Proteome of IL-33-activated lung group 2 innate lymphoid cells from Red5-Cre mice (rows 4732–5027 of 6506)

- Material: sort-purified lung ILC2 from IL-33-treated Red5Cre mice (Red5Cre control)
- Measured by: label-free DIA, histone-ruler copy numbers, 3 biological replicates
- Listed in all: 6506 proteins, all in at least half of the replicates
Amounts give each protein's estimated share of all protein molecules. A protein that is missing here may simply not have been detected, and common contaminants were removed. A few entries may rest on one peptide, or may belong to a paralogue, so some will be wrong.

| gene | accession | protein name | share (ppm) |
| --- | --- | --- | --- |
| Hdac4 | Q6NZM9 | Histone deacetylase 4 | 0.81 |
| Erc1 | Q99MI1 | ELKS/Rab6-interacting/CAST family member 1 | 0.81 |
| Pias4 | Q9JM05 | E3 SUMO-protein ligase PIAS4 | 0.81 |
| Borcs5 | Q9D920 | BLOC-1-related complex subunit 5 | 0.81 |
| Sec16a | E9QAT4 | Protein transport protein Sec16A | 0.81 |
| Pan3 | Q640Q5 | PAN2-PAN3 deadenylation complex subunit Pan3 | 0.81 |
| Crlf2 | Q8CII9 | Cytokine receptor-like factor 2 | 0.81 |
| Nsl1 | Q8K305 | Kinetochore-associated protein NSL1 homolog | 0.81 |
| Pcmtd2 | Q8BHD8 | Protein-L-isoaspartate O-methyltransferase domain-containing protein 2 | 0.81 |
| Slc35e1 | Q8CD26 | Solute carrier family 35 member E1 | 0.8 |
| Prkci | Q62074 | Protein kinase C iota type | 0.8 |
| Rhoh | Q9D3G9 | Rho-related GTP-binding protein RhoH | 0.8 |
| Tmem192 | Q9CXT7 | Transmembrane protein 192 | 0.8 |
| Dnm3 | Q8BZ98 | Dynamin-3 | 0.8 |
| Ktn1 | Q61595 | Kinectin | 0.8 |
| Oxa1l | Q8BGA9 | Mitochondrial inner membrane protein OXA1L | 0.8 |
| Lpcat2 | Q8BYI6 | Lysophosphatidylcholine acyltransferase 2 | 0.8 |
| Micu2 | Q8CD10 | Calcium uptake protein 2, mitochondrial | 0.8 |
| Pum1 | Q80U78 | Pumilio homolog 1 | 0.8 |
| Mtres1 | Q9CQF4 | Mitochondrial transcription rescue factor 1 | 0.8 |
| Epn1 | Q80VP1 | Epsin-1 | 0.8 |
| Tank | P70347 | TRAF family member-associated NF-kappa-B activator | 0.8 |
| Pdp2 | Q504M2 | [Pyruvate dehydrogenase [acetyl-transferring]]-phosphatase 2, mitochondrial | 0.79 |
| Arhgef10 | Q8C033 | Rho guanine nucleotide exchange factor 10 | 0.79 |
| Rab33b | O35963 | Ras-related protein Rab-33B | 0.79 |
| Dennd4c | A6H8H2 | DENN domain-containing protein 4C | 0.79 |
| Dsn1 | Q9CYC5 | Kinetochore-associated protein DSN1 homolog | 0.79 |
| Tmed1 | Q3V009 | Transmembrane emp24 domain-containing protein 1 | 0.79 |
| Icoslg | Q9JHJ8 | ICOS ligand | 0.79 |
| Tmem19 | Q91W52 | Transmembrane protein 19 | 0.79 |
| Supt20h | Q7TT00 | Transcription factor SPT20 homolog | 0.79 |
| Map3k5 | O35099 | Mitogen-activated protein kinase kinase kinase 5 | 0.79 |
| Ndrg1 | Q62433 | Protein NDRG1 | 0.79 |
| Slc43a3 | A2AVZ9 | Equilibrative nucleobase transporter 1 | 0.79 |
| Slc38a10 | Q5I012 | Solute carrier family 38 member 10 | 0.79 |
| Mospd2 | Q9CWP6 | Motile sperm domain-containing protein 2 | 0.79 |
| Kmt2a | P55200 | Histone-lysine N-methyltransferase 2A | 0.79 |
| Nsd2 | Q8BVE8 | Histone-lysine N-methyltransferase NSD2 | 0.79 |
| Enah | Q03173 | Protein enabled homolog | 0.78 |
| Tstd3 | Q9D0B5 | Thiosulfate sulfurtransferase/rhodanese-like domain-containing protein 3 | 0.78 |
| Sharpin | Q91WA6 | Sharpin | 0.78 |
| Zfp36l1 | P23950 | mRNA decay activator protein ZFP36L1 | 0.78 |
| Tdrd3 | Q91W18 | Tudor domain-containing protein 3 | 0.78 |
| Ldlrap1 | Q8C142 | Low density lipoprotein receptor adapter protein 1 | 0.78 |
| Urb1 | Q571H0 | Nucleolar pre-ribosomal-associated protein 1 | 0.78 |
| Pnpo | Q91XF0 | Pyridoxine-5'-phosphate oxidase | 0.78 |
| Mcfd2 | Q8K5B2 | Multiple coagulation factor deficiency protein 2 homolog | 0.78 |
| Dusp12 | Q9D0T2 | Dual specificity protein phosphatase 12 | 0.78 |
| Mvb12b | Q6KAU4 | Multivesicular body subunit 12B | 0.78 |
| Lrba | Q9ESE1 | Lipopolysaccharide-responsive and beige-like anchor protein | 0.78 |
| Cbx8 | Q9QXV1 | Chromobox protein homolog 8 | 0.77 |
| Kif3a | P28741 | Kinesin-like protein KIF3A | 0.77 |
| Polr3b | P59470 | DNA-directed RNA polymerase III subunit RPC2 | 0.77 |
| Arl14ep | Q8BIX3 | ARL14 effector protein | 0.77 |
| Kat5 | Q8CHK4 | Histone acetyltransferase KAT5 | 0.77 |
| Hspg2 | Q05793 | Basement membrane-specific heparan sulfate proteoglycan core protein | 0.77 |
| Pex19 | Q8VCI5 | Peroxisomal biogenesis factor 19 | 0.77 |
| Ndufaf8 | A2AMZ4 | NADH dehydrogenase [ubiquinone] 1 alpha subcomplex assembly factor 8 | 0.77 |
| Rptor | Q8K4Q0 | Regulatory-associated protein of mTOR | 0.77 |
| Inip | Q3TXT3 | SOSS complex subunit C | 0.77 |
| Maz | P56671 | Myc-associated zinc finger protein | 0.77 |
| Eef2k | O08796 | Eukaryotic elongation factor 2 kinase | 0.77 |
| Fn3krp | Q8K274 | Ketosamine-3-kinase | 0.76 |
| Focad | A2AKG8 | Focadhesin | 0.76 |
| Top3b | Q9Z321 | DNA topoisomerase 3-beta-1 | 0.76 |
| Naa11 | Q3UX61 | N-alpha-acetyltransferase 11 | 0.76 |
| Cln5 | Q3UMW8 | Bis(monoacylglycero)phosphate synthase CLN5 | 0.76 |
| Pkn2 | Q8BWW9 | Serine/threonine-protein kinase N2 | 0.76 |
| Gnl3l | Q6PGG6 | Guanine nucleotide-binding protein-like 3-like protein | 0.76 |
| Fdx1 | P46656 | Adrenodoxin, mitochondrial | 0.76 |
| Zfp36l2 | P23949 | mRNA decay activator protein ZFP36L2 | 0.76 |
| Fmo2 | Q8K2I3 | Dimethylaniline monooxygenase [N-oxide-forming] 2 | 0.75 |
| Sco1 | Q5SUC9 | Protein SCO1 homolog, mitochondrial | 0.75 |
| Taf2 | Q8C176 | Transcription initiation factor TFIID subunit 2 | 0.75 |
| Rmdn2 | Q8BSE0 | Regulator of microtubule dynamics protein 2 | 0.75 |
| Rabac1 | Q9Z0S9 | Prenylated Rab acceptor protein 1 | 0.75 |
| Nde1 | Q9CZA6 | Nuclear distribution protein nudE homolog 1 | 0.75 |
| Mfsd5 | Q921Y4 | Molybdate-anion transporter | 0.75 |
| Chmp7 | Q8R1T1 | Charged multivesicular body protein 7 | 0.75 |
| Igf2 | P09535 | Insulin-like growth factor 2 | 0.75 |
| P2rx4 | Q9JJX6 | P2X purinoceptor 4 | 0.74 |
| Clic5 | Q8BXK9 | Chloride intracellular channel protein 5 | 0.74 |
| Lum | P51885 | Lumican | 0.74 |
| Cd81 | P35762 | CD81 antigen | 0.74 |
| Vars2 | Q3U2A8 | Valine--tRNA ligase, mitochondrial | 0.74 |
| Fbxo7 | Q3U7U3 | F-box only protein 7 | 0.74 |
| Abhd15 | Q5F2F2 | Protein ABHD15 | 0.74 |
| Heatr6 | Q6P1G0 | HEAT repeat-containing protein 6 | 0.74 |
| Nabp2 | Q8R2Y9 | SOSS complex subunit B1 | 0.74 |
| Scpep1 | Q920A5 | Retinoid-inducible serine carboxypeptidase | 0.74 |
| Rps6kb2 | Q9Z1M4 | Ribosomal protein S6 kinase beta-2 | 0.74 |
| Pcnt | P48725 | Pericentrin | 0.74 |
| Lipe | P54310 | Hormone-sensitive lipase | 0.74 |
| Sqle | P52019 | Squalene monooxygenase | 0.74 |
| Slc30a7 | Q9JKN1 | Zinc transporter 7 | 0.74 |
| Vps33a | Q9D2N9 | Vacuolar protein sorting-associated protein 33A | 0.73 |
| Q3TTL0 | Q3TTL0 | Uncharacterized protein C3orf38 homolog | 0.73 |
| Nfkbie | O54910 | NF-kappa-B inhibitor epsilon | 0.73 |
| Pms2 | P54279 | Mismatch repair endonuclease PMS2 | 0.73 |
| Gng5 | Q80SZ7 | Guanine nucleotide-binding protein G(I)/G(S)/G(O) subunit gamma-5 | 0.73 |
| Sidt2 | Q8CIF6 | SID1 transmembrane family member 2 | 0.73 |
| Nufip2 | Q5F2E7 | FMR1-interacting protein NUFIP2 | 0.73 |
| Tle5 | P63002 | TLE family member 5 | 0.73 |
| Mllt3 | A2AM29 | Protein AF-9 | 0.73 |
| Gcfc2 | Q8BKT3 | Intron Large complex component GCFC2 | 0.73 |
| Sike1 | Q9CPR7 | Suppressor of IKBKE 1 | 0.72 |
| Haus4 | Q8BFT2 | HAUS augmin-like complex subunit 4 | 0.72 |
| Raf1 | Q99N57 | RAF proto-oncogene serine/threonine-protein kinase | 0.72 |
| Prkdc | P97313 | DNA-dependent protein kinase catalytic subunit | 0.72 |
| Slc25a36 | Q922G0 | Solute carrier family 25 member 36 | 0.72 |
| Pom121 | Q8K3Z9 | Nuclear envelope pore membrane protein POM 121 | 0.72 |
| Des | P31001 | Desmin | 0.72 |
| Tmem259 | Q8CIV2 | Membralin | 0.72 |
| Gpr107 | Q8BUV8 | Protein GPR107 | 0.72 |
| Cdan1 | Q8CC12 | Codanin-1 | 0.72 |
| Fbxo28 | Q8BIG4 | F-box only protein 28 | 0.72 |
| Mtmr14 | Q8VEL2 | Phosphatidylinositol-3,5-bisphosphate 3-phosphatase MTMR14 | 0.72 |
| Hgsnat | Q3UDW8 | Heparan-alpha-glucosaminide N-acetyltransferase | 0.72 |
| Mapk15 | Q80Y86 | Mitogen-activated protein kinase 15 | 0.72 |
| Qrsl1 | Q9CZN8 | Glutamyl-tRNA(Gln) amidotransferase subunit A, mitochondrial | 0.72 |
| Cox11 | Q6P8I6 | Cytochrome c oxidase assembly protein COX11, mitochondrial | 0.71 |
| Parp4 | E9PYK3 | Protein mono-ADP-ribosyltransferase PARP4 | 0.71 |
| Mkrn1 | Q9QXP6 | E3 ubiquitin-protein ligase makorin-1 | 0.71 |
| Alg9 | Q8VDI9 | Alpha-1,2-mannosyltransferase ALG9 | 0.71 |
| Acbd6 | Q9D061 | Acyl-CoA-binding domain-containing protein 6 | 0.71 |
| Aga | Q64191 | N(4)-(beta-N-acetylglucosaminyl)-L-asparaginase | 0.71 |
| Arhgef18 | Q6P9R4 | Rho guanine nucleotide exchange factor 18 | 0.71 |
| Wipi2 | Q80W47 | WD repeat domain phosphoinositide-interacting protein 2 | 0.71 |
| Tmem120a | Q8C1E7 | Transmembrane protein 120A | 0.71 |
| Bod1l | E9Q6J5 | Biorientation of chromosomes in cell division protein 1-like 1 | 0.71 |
| Gpr143 | P70259 | G-protein coupled receptor 143 | 0.71 |
| Actr6 | Q9D864 | Actin-related protein 6 | 0.71 |
| Rrp36 | Q3UFY0 | Ribosomal RNA processing protein 36 homolog | 0.71 |
| Cenps | Q9D084 | Centromere protein S | 0.71 |
| Rbmx2 | Q8R0F5 | RNA-binding motif protein, X-linked 2 | 0.71 |
| Asb6 | Q91ZU1 | Ankyrin repeat and SOCS box protein 6 | 0.71 |
| Pxk | Q8BX57 | PX domain-containing protein kinase-like protein | 0.7 |
| Atp6v0a2 | P15920 | V-type proton ATPase 116 kDa subunit a 2 | 0.7 |
| Camp | P51437 | Cathelicidin antimicrobial peptide | 0.7 |
| D17h6s53e | Q9Z1R4 | Uncharacterized protein C6orf47 homolog | 0.7 |
| Tdrd1 | Q99MV1 | Tudor domain-containing protein 1 | 0.7 |
| Wac | Q924H7 | WW domain-containing adapter protein with coiled-coil | 0.7 |
| Uimc1 | Q5U5Q9 | BRCA1-A complex subunit RAP80 | 0.7 |
| Mettl14 | Q3UIK4 | N(6)-adenosine-methyltransferase non-catalytic subunit METTL14 | 0.7 |
| Lyz1 | P17897 | Lysozyme C-1 | 0.7 |
| Bloc1s5 | Q8R015 | Biogenesis of lysosome-related organelles complex 1 subunit 5 | 0.7 |
| Tyw5 | A2RSX7 | tRNA wybutosine-synthesizing protein 5 | 0.7 |
| Lama3 | Q61789 | Laminin subunit alpha-3 | 0.7 |
| Mkrn2 | Q9ERV1 | E3 ubiquitin-protein ligase makorin-2 | 0.7 |
| Uckl1 | Q91YL3 | Uridine-cytidine kinase-like 1 | 0.7 |
| Elk3 | P41971 | ETS domain-containing protein Elk-3 | 0.7 |
| Zfpl1 | Q9DB43 | Zinc finger protein-like 1 | 0.69 |
| Ormdl1 | Q921I0 | ORM1-like protein 1 | 0.69 |
| Tsen2 | Q6P7W5 | tRNA-splicing endonuclease subunit Sen2 | 0.69 |
| Man1b1 | A2AJ15 | Endoplasmic reticulum mannosyl-oligosaccharide 1,2-alpha-mannosidase | 0.69 |
| Kctd5 | Q8VC57 | BTB/POZ domain-containing protein KCTD5 | 0.69 |
| Mtg1 | Q8R2R6 | Mitochondrial ribosome-associated GTPase 1 | 0.69 |
| Atp2a1 | Q8R429 | Sarcoplasmic/endoplasmic reticulum calcium ATPase 1 | 0.68 |
| Dpy30 | Q99LT0 | Protein dpy-30 homolog | 0.68 |
| Aebp2 | Q9Z248 | Zinc finger protein AEBP2 | 0.68 |
| Ncf2 | O70145 | Neutrophil cytosol factor 2 | 0.68 |
| Ccdc88c | Q6VGS5 | Protein Daple | 0.68 |
| Nsmaf | O35242 | Protein FAN | 0.68 |
| Tada3 | Q8R0L9 | Transcriptional adapter 3 | 0.68 |
| Pcbp3 | P57722 | Poly(rC)-binding protein 3 | 0.68 |
| Abca6 | Q8K441 | ATP-binding cassette sub-family A member 6 | 0.68 |
| Nudt14 | Q9D142 | Uridine diphosphate glucose pyrophosphatase NUDT14 | 0.68 |
| Tbc1d8b | A3KGB4 | TBC1 domain family member 8B | 0.68 |
| Alcam | Q61490 | CD166 antigen | 0.68 |
| Cblb | Q3TTA7 | E3 ubiquitin-protein ligase CBL-B | 0.67 |
| Gigyf1 | Q99MR1 | GRB10-interacting GYF protein 1 | 0.67 |
| Plscr1 | Q9JJ00 | Phospholipid scramblase 1 | 0.67 |
| Bloc1s3 | Q5U5M8 | Biogenesis of lysosome-related organelles complex 1 subunit 3 | 0.67 |
| Ces1d | Q8VCT4 | Carboxylesterase 1D | 0.67 |
| Svil | Q8K4L3 | Supervillin | 0.67 |
| Gtf3c2 | Q8BL74 | General transcription factor 3C polypeptide 2 | 0.67 |
| Rdh12 | Q8BYK4 | Retinol dehydrogenase 12 | 0.67 |
| Tmem154 | Q8C4Q9 | Transmembrane protein 154 | 0.67 |
| Kctd10 | Q922M3 | BTB/POZ domain-containing adapter for CUL3-mediated RhoA degradation protein 3 | 0.67 |
| Rbm12b2 | Q66JV4 | RNA-binding protein 12B-B | 0.67 |
| Slc4a7 | Q8BTY2 | Sodium bicarbonate cotransporter 3 | 0.67 |
| Abhd17b | Q7M759 | Alpha/beta hydrolase domain-containing protein 17B | 0.67 |
| Igfbp2 | P47877 | Insulin-like growth factor-binding protein 2 | 0.66 |
| Esf1 | Q3V1V3 | ESF1 homolog | 0.66 |
| Urm1 | Q9D2P4 | Ubiquitin-related modifier 1 | 0.66 |
| Sec14l3 | Q5SQ27 | SEC14-like 3 (S. cerevisiae) | 0.66 |
| Bsdc1 | Q80Y55 | BSD domain-containing protein 1 | 0.66 |
| Fanci | Q8K368 | Fanconi anemia group I protein homolog | 0.66 |
| Cep41 | Q99NF3 | Centrosomal protein of 41 kDa | 0.66 |
| Sdad1 | Q80UZ2 | Protein SDA1 homolog | 0.66 |
| Rhbdd1 | Q8BHC7 | Rhomboid-related protein 4 | 0.66 |
| Ahr | P30561 | Aryl hydrocarbon receptor | 0.66 |
| Tmem222 | Q8BVA2 | Transmembrane protein 222 | 0.66 |
| Nsun7 | Q14AW5 | Putative methyltransferase NSUN7 | 0.66 |
| Adat2 | Q6P6J0 | tRNA-specific adenosine deaminase 2 | 0.66 |
| Smarcal1 | Q8BJL0 | SWI/SNF-related matrix-associated actin-dependent regulator of chromatin subfamily A-like protein 1 | 0.66 |
| Fam118b | Q8C569 | Protein FAM118B | 0.66 |
| Vps53 | Q8CCB4 | Vacuolar protein sorting-associated protein 53 homolog | 0.65 |
| Kit | P05532 | Mast/stem cell growth factor receptor Kit | 0.65 |
| Mapk8 | Q91Y86 | Mitogen-activated protein kinase 8 | 0.65 |
| Klc2 | O88448 | Kinesin light chain 2 | 0.65 |
| Wars2 | Q9CYK1 | Tryptophan--tRNA ligase, mitochondrial | 0.65 |
| Gys1 | Q9Z1E4 | Glycogen [starch] synthase, muscle | 0.64 |
| Cyp4b1 | Q64462 | Cytochrome P450 4B1 | 0.64 |
| Tceanc2 | Q8R2M0 | Transcription elongation factor A N-terminal and central domain-containing protein 2 | 0.64 |
| Klf16 | P58334 | Krueppel-like factor 16 | 0.64 |
| Gtf2h1 | Q9DBA9 | General transcription factor IIH subunit 1 | 0.64 |
| Abcd3 | P55096 | ATP-binding cassette sub-family D member 3 | 0.64 |
| Cryz | P47199 | Quinone oxidoreductase | 0.64 |
| Fut11 | Q8BHC9 | GDP-fucose protein O-fucosyltransferase 4 | 0.64 |
| Smg8 | Q8VE18 | Nonsense-mediated mRNA decay factor SMG8 | 0.64 |
| Setd1a | E9PYH6 | Histone-lysine N-methyltransferase SETD1A | 0.64 |
| Inppl1 | Q6P549 | Phosphatidylinositol 3,4,5-trisphosphate 5-phosphatase 2 | 0.64 |
| Slc39a4 | Q78IQ7 | Zinc transporter ZIP4 | 0.63 |
| Dpcd | Q8BPA8 | Protein DPCD | 0.63 |
| Usp38 | Q8BW70 | Ubiquitin carboxyl-terminal hydrolase 38 | 0.63 |
| Tcf25 | Q8R3L2 | Ribosome quality control complex subunit TCF25 | 0.63 |
| Sigmar1 | O55242 | Sigma non-opioid intracellular receptor 1 | 0.63 |
| Timmdc1 | Q8BUY5 | Complex I assembly factor TIMMDC1, mitochondrial | 0.63 |
| Mtor | Q9JLN9 | Serine/threonine-protein kinase mTOR | 0.63 |
| Tpk1 | Q9R0M5 | Thiamine pyrophosphokinase 1 | 0.63 |
| Mtif3 | Q9CZD5 | Translation initiation factor IF-3, mitochondrial | 0.63 |
| Cpped1 | Q8BFS6 | Serine/threonine-protein phosphatase CPPED1 | 0.63 |
| Map1lc3b | Q9CQV6 | Microtubule-associated protein 1 light chain 3 beta | 0.63 |
| Scnm1 | Q8K136 | Sodium channel modifier 1 | 0.63 |
| Wdr11 | Q8K1X1 | WD repeat-containing protein 11 | 0.63 |
| Cyb5r4 | Q3TDX8 | Cytochrome b5 reductase 4 | 0.63 |
| Cfap418 | Q3UJP5 | Cilia- and flagella-associated protein 418 | 0.63 |
| Yif1a | Q91XB7 | Protein YIF1A | 0.63 |
| Traf6 | P70196 | TNF receptor-associated factor 6 | 0.63 |
| Ctu1 | Q99J10 | Cytoplasmic tRNA 2-thiolation protein 1 | 0.62 |
| Gaa | P70699 | Lysosomal alpha-glucosidase | 0.62 |
| Bcl3 | Q9Z2F6 | B-cell lymphoma 3 protein homolog | 0.62 |
| Gna15 | P30678 | Guanine nucleotide-binding protein subunit alpha-15 | 0.62 |
| Tm2d3 | Q8BJ83 | TM2 domain-containing protein 3 | 0.62 |
| Dhx57 | Q6P5D3 | Putative ATP-dependent RNA helicase DHX57 | 0.62 |
| Brd1 | G5E8P1 | Bromodomain-containing protein 1 | 0.62 |
| Q8VE95 | Q8VE95 | UPF0598 protein C8orf82 homolog | 0.62 |
| Susd2 | Q9DBX3 | Sushi domain-containing protein 2 | 0.62 |
| Ppm1h | Q3UYC0 | Protein phosphatase 1H | 0.62 |
| Trerf1 | Q8BXJ2 | Transcriptional-regulating factor 1 | 0.62 |
| Parl | Q5XJY4 | Presenilin-associated rhomboid-like protein, mitochondrial | 0.62 |
| Med6 | Q921D4 | Mediator of RNA polymerase II transcription subunit 6 | 0.61 |
| Bmi1 | P25916 | Polycomb complex protein BMI-1 | 0.61 |
| Fbln1 | Q08879 | Fibulin-1 | 0.61 |
| Haus8 | Q99L00 | HAUS augmin-like complex subunit 8 | 0.61 |
| Trim12a | Q99PQ1 | Tripartite motif-containing protein 12A | 0.61 |
| Osbpl7 | A2A716 | Oxysterol-binding protein | 0.61 |
| Rnf121 | Q8R1Z9 | E3 ubiquitin ligase Rnf121 | 0.61 |
| Tnnc2 | P20801 | Troponin C, skeletal muscle | 0.61 |
| Fbxo4 | Q8CHQ0 | F-box only protein 4 | 0.61 |
| Cenpl | Q3U3S3 | Centromere protein L | 0.61 |
| Rabl3 | Q9D4V7 | Rab-like protein 3 | 0.61 |
| Stau1 | Q9Z108 | Double-stranded RNA-binding protein Staufen homolog 1 | 0.61 |
| Amfr | Q9R049 | E3 ubiquitin-protein ligase AMFR | 0.61 |
| Prkch | P23298 | Protein kinase C eta type | 0.6 |
| Mtf2 | Q02395 | Metal-response element-binding transcription factor 2 | 0.6 |
| Hic2 | Q9JLZ6 | Hypermethylated in cancer 2 protein | 0.6 |
| Crat | P47934 | Carnitine O-acetyltransferase | 0.6 |
| Pop5 | Q9DB28 | Ribonuclease P/MRP protein subunit POP5 | 0.6 |
| Secisbp2 | Q3U1C4 | Selenocysteine insertion sequence-binding protein 2 | 0.6 |
| Prkx | Q922R0 | cAMP-dependent protein kinase catalytic subunit PRKX | 0.6 |
| Abcc4 | E9Q236 | ATP-binding cassette sub-family C member 4 | 0.6 |
| Glipr1 | Q9CWG1 | Glioma pathogenesis-related protein 1 | 0.6 |
| Rprd1a | Q8VDS4 | Regulation of nuclear pre-mRNA domain-containing protein 1A | 0.6 |
| Kcmf1 | Q80UY2 | E3 ubiquitin-protein ligase KCMF1 | 0.6 |
| Cenpp | Q9CZ92 | Centromere protein P | 0.6 |
| Xpa | Q64267 | DNA repair protein complementing XP-A cells homolog | 0.6 |
| Chek2 | Q9Z265 | Serine/threonine-protein kinase Chk2 | 0.6 |
| Chd2 | E9PZM4 | Chromodomain-helicase-DNA-binding protein 2 | 0.6 |
| Aqp1 | Q02013 | Aquaporin-1 | 0.6 |
| Med25 | Q8VCB2 | Mediator of RNA polymerase II transcription subunit 25 | 0.6 |
| Tor4a | Q8BH02 | Torsin-4A | 0.59 |
| Helz | Q6DFV5 | Probable helicase with zinc finger domain | 0.59 |
| Tbrg1 | Q3UB74 | Transforming growth factor beta regulator 1 | 0.59 |
| Gpatch1 | Q9DBM1 | G patch domain-containing protein 1 | 0.59 |
| Cep290 | Q6A078 | Centrosomal protein of 290 kDa | 0.59 |
| Ehhadh | Q9DBM2 | Peroxisomal bifunctional enzyme | 0.59 |
| Mcrs1 | Q99L90 | Microspherule protein 1 | 0.59 |
| Tasp1 | Q8R1G1 | Threonine aspartase 1 | 0.59 |
| Myo5a | Q99104 | Unconventional myosin-Va | 0.59 |
| Scamp4 | Q9JKV5 | Secretory carrier-associated membrane protein 4 | 0.59 |
| Znf639 | Q99KZ6 | Zinc finger protein 639 | 0.59 |
| Smg5 | Q6ZPY2 | Nonsense-mediated mRNA decay factor SMG5 | 0.59 |
| Tnip2 | Q99JG7 | TNFAIP3-interacting protein 2 | 0.59 |
| Tipin | Q91WA1 | TIMELESS-interacting protein | 0.59 |
| Ncoa2 | Q61026 | Nuclear receptor coactivator 2 | 0.59 |
| Tgfbr2 | Q62312 | TGF-beta receptor type-2 | 0.59 |
| Gpcpd1 | Q8C0L9 | Glycerophosphocholine phosphodiesterase GPCPD1 | 0.59 |
| Plekhf1 | Q3TB82 | Pleckstrin homology domain-containing family F member 1 | 0.59 |
| Bnip2 | O54940 | BCL2/adenovirus E1B 19 kDa protein-interacting protein 2 | 0.59 |
| Calhm2 | Q8VEC4 | Calcium homeostasis modulator protein 2 | 0.59 |
| Q922M7 | Q922M7 | Ashwin | 0.59 |
| Setd6 | Q9CWY3 | N-lysine methyltransferase SETD6 | 0.59 |
| Arxes1/Arxes2 | C0HK79 | Adipocyte-related X-chromosome expressed sequence 1 | 0.59 |
| Znf24 | Q91VN1 | Zinc finger protein 24 | 0.59 |